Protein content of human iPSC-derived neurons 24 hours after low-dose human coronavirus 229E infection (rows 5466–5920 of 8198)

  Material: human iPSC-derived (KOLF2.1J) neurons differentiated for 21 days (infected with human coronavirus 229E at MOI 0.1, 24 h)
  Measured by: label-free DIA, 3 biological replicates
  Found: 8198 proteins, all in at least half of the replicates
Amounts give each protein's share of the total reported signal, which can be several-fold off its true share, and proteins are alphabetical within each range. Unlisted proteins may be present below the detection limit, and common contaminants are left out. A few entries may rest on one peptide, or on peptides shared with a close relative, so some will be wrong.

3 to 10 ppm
  ABHD14B
  ACHE
  ACVR1
  ACVR2B
  ACY1
  ADAM12
  ADCK1
  ADCY3
  ADCY5
  ADGRB2/ADGRB3
  AFF4
  AFG2B
  AKAP13
  AKT2
  ALG10B/ALG10
  ALG12
  ANKS1B
  ANO6
  AP4M1
  AP5B1
  AP5M1
  APH1A
  ARFRP1
  ARHGEF16
  ARHGEF40
  ARMC5
  ARSK
  ASPHD1
  ASPHD2
  ATF7IP
  B4GALT7
  BACH1
  BAD
  BAZ2B
  BCAS2
  BOD1L1
  BRI3
  BRMS1L
  BUD13
  C2orf49
  C6orf89
  C9orf72
  CACNA2D3
  CALB2
  CASZ1
  CBX8
  CCDC12
  CCP110
  CCSER1
  CD2BP2
  CD46
  CDK2
  CENPA
  CENPVL1/CENPVL3/CENPVL2
  CHD1
  CHMP4A
  CLEC16A
  CLN3
  CMPK2
  CNKSR2
  CNNM3
  CNOT4
  CNOT8
  COA1
  COG7
  COL18A1
  COMMD9
  COQ9
  COX16
  COX6A1
  CPQ
  CPS1
  CROCC
  CTH
  CUEDC1
  CUL9
  CUX1
  CWC15
  CXXC1
  CXXC5
  CYB5D2
  CYB5R2
  CYP2S1
  DAGLA
  DAXX
  DCTD
  DDX19B
  DENND1A
  DENND1B
  DENND2A
  DESI2
  DGCR2
  DGKZ
  DHX35
  DHX40
  DIPK1B
  DMD
  DNAAF10
  DNAAF9
  DNTTIP2
  DOC2A
  DOCK6
  DOHH
  DOLK
  DPP8
  DPY30
  ECE1
  EEIG2
  EHMT1
  ENTPD4
  EPAS1
  EPDR1
  EPHX2
  ERGIC3
  FAH
  FAM110B
  FAM162B
  FAM200C
  FAM210A
  FAM241B
  FAM76B
  FBLN1
  FBXO38
  FCHSD2
  FEM1B
  FGF2
  FKRP
  FPGT
  FRMD4B
  FRRS1L
  GABPA
  GALK2
  GALNT11
  GALNT17
  GGACT
  GGCX
  GK2
  GNA12
  GNL2
  GNL3L
  GOLGA8B/GOLGA8A
  GPN2
  GPSM2
  GRIA1
  GRIA2
  GRK4
  GRPEL2
  GTF2E2
  GTF2H3
  GTPBP10
  GTPBP6
  HACD2
  HACE1
  HAT1
  HDAC5
  HIC2
  HIGD2A
  HIRA
  HSD17B11
  IDUA
  IFT70A/IFT70B
  IGDCC3
  IGSF9B
  IKBIP
  IMP4
  INF2
  INPP5J
  INTS10
  INTS15
  INTS2
  INTS4
  INTS6
  INTS8
  INTS9
  ISG20L2
  ITGAV
  ITPKC
  ITSN2
  JMY
  KBTBD7
  KCNC1
  KCNJ5/KCNJ3
  KCNJ6
  KDM1B
  KDM2B
  KDM4A
  KDM5B
  KIAA1217
  KIF26B/KIF26A
  KIF3C
  KLHL18
  KLHL3
  KPNA5
  LACTB2
  LAGE3
  LARP4
  LCMT2
  LEO1
  LEPROTL1
  LIG1
  LIG4
  LMBR1
  LPAR2
  LPCAT2
  LPP
  LRCH3
  LRIG2
  LRRTM4
  LYRM2
  LYRM4
  LZTFL1
  LZTR1
  MAB21L1/MAB21L2
  MAGI3
  MAN1A2
  MAN2A1
  MAP3K10
  MAP3K4
  MBD1
  MCM3AP
  MCOLN1
  MED12
  MED17
  MED19
  MED20
  METTL21A
  MFSD3
  MGAT5
  MIB1
  MKS1
  MLLT1
  MPP7
  MRPL30
  MRPL32
  MRPL42
  MRTFB/MRTFA/MYOCD
  MSL1
  MTA3
  MTNAP1
  MTSS2
  MTX3
  MUL1
  MVP
  MYT1
  NAA80
  NAV2
  NCKAP5L
  NDC1
  NDUFA3
  NDUFB1
  NECAB1
  NELL1
  NELL2
  NEURL4
  NFKB1
  NFKBIE
  NGFR
  NHERF2
  NMNAT2
  NMRAL1
  NOCT
  NOP16
  NRP2
  NRSN2
  NRXN3
  NSUN4
  NTAQ1
  NUB1
  NXT1/NXT2
  OSTF1
  PAN3
  PARD3
  PARN
  PARP2
  PAXX
  PCBD1
  PCP4
  PDCD2
  PDE1C
  PDE4C
  PEAK1
  PEMT
  PEX1
  PHF1
  PHF20L1
  PHF21A
  PIEZO2
  PIK3CB
  PIR
  PLA2G6
  PLEKHA3
  PLPPR2
  PLSCR3
  PNMA8B
  POLD2
  POLR3B
  POLR3C
  POLRMT
  POMT1
  POMT2
  PON2
  POU4F1
  PPP2R1B
  PPP2R2C
  PRKAR1B
  PRKCZ
  PROS1
  PSD
  PSMG4
  PTGIS
  PTOV1/MED25
  PTRH1
  RAB13
  RAB36
  RAB43
  RAI1
  RARS2
  RAVER1
  RBM19
  RBM20
  RERE
  RETREG1
  RHOQ
  RIC1
  RICTOR
  RIN1
  RNASEL
  RND3
  RNF130
  RNF220
  ROCK1
  RPH3A
  RPIA
  RPP25
  RPS6KA2
  RPUSD2
  RRP8
  RSL24D1
  RTN2
  RWDD1
  SAMD1
  SAP130
  SCUBE1
  SCYL3
  SDC3
  SEC24D
  SEMA6A
  SENP8
  SEPTIN10
  SERINC5
  SESN2/SESN3
  SFSWAP
  SFXN2
  SH3BP5L
  SH3RF1
  SHROOM3/SHROOM2/SHROOM4
  SLC1A3/SLC1A6
  SLC25A25
  SLC25A32
  SLC25A44
  SLC27A1
  SLC27A3
  SLC2A13
  SLC30A6
  SLC35C1
  SLC38A7
  SLC43A3
  SLC44A5
  SLC4A1AP
  SLC6A9
  SLC8A3
  SMARCAL1
  SMARCD2
  SMC2
  SMC5
  SMC6
  SNIP1
  SNRK
  SNX14
  SNX19
  SPATA2L
  SPEN
  SPRY2
  ST8SIA3
  STK11
  STK33
  STOM
  STOML1
  STRADA
  STXBP5L
  SUPT3H
  SURF2
  SWAP70
  SYPL1
  TAB3
  TAF6L
  TAF9/TAF9B
  TBC1D14
  TBC1D22A
  TBC1D25
  TIAM1
  TIMM10
  TM9SF1
  TMEM120B
  TMEM143
  TMEM165
  TMEM230
  TMEM231
  TNC
  TNFRSF10B
  TOP3B
  TRABD
  TRAF4
  TRAK1
  TRIM13
  TRMT2A
  TRMT61A
  TSEN34
  TSPAN7
  TTC1
  TTC13
  TTC33
  TTI2
  TTLL1
  TWNK
  UBAP2
  UBE2J2
  ULBP3
  UNC45A
  UNC5B
  UNC5D
  UNK
  URB2
  USP33
  UTP14A
  UXS1
  VHL
  VPS37A
  VPS37D
  VPS9D1
  VSTM2L
  WAPL
  WDR19
  WDR55
  WDR73
  WIZ
  WTAP
  XKR6
  YTHDC2
  ZBTB16
  ZC3H18
  ZC3HAV1
  ZDHHC14
  ZNF462
  ZNF629